## XP_020935134.1 (apoptosis-inducing factor 1, mitochondrial isoform X1) in Sus scrofa

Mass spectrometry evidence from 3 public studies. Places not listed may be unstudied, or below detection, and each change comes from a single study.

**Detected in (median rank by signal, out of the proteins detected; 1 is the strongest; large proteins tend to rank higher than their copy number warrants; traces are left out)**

heart  no. 130 of 1300 (2 studies, 120 to 140)
skeletal muscle (thigh)  no. 390 of 1700 (1 study)
skeletal muscle (upper arm)  no. 410 of 1600 (1 study)
skeletal muscle  no. 570 of 1800 (2 studies, 350 to 800)
biceps femoris muscle  no. 470 of 910 (1 study)
triceps brachii muscle  no. 620 of 950 (1 study)
muscle satellite cells  no. 1200 of 2700 (1 study)

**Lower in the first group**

DMD exon 52 deletion vs wild type, younger than 1 week [skeletal muscle of domestic pigs]: 2.4× (n=4)